== TBC1 domain family member 25 (TBC1D25) in Chlorocebus sabaeus ==

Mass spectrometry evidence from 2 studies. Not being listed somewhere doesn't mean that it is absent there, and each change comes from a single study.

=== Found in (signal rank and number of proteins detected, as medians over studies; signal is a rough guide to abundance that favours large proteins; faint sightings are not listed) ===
* Vero E6 cells — #2800 of 4000 (1 study)
* Vero E6 cells (Chlorocebus sabaeus with Severe acute respiratory syndrome coronavirus 2) — #3000 of 4300 (1 study)
* COS-7 cells — #4800 of 7900 (1 study)